== Oaz3 Ornithine decarboxylase antizyme 3 in Mus musculus [Q9R109] ==

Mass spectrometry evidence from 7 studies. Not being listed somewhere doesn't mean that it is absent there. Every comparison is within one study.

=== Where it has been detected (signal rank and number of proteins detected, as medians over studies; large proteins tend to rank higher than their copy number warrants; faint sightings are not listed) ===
  sperm  #1900 of 4600 (2 studies, 1600 to 2200)
  testis  #2500 of 7200 (2 studies, 1200 to 3900)

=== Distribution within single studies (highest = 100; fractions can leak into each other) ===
  late 1-cell embryo 100, late 2-cell embryo 98, morula 96, 4-cell embryo 85, down to blastocyst 25

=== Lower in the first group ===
  Tmem232 knockout vs wild type, in sperm from the cauda epididymis of 8-week-old male mice: 2.6-fold (n=3)
  Mov10l1 conditional knockout vs littermate control, in testes of adult mice: quantified only in Control (n=5)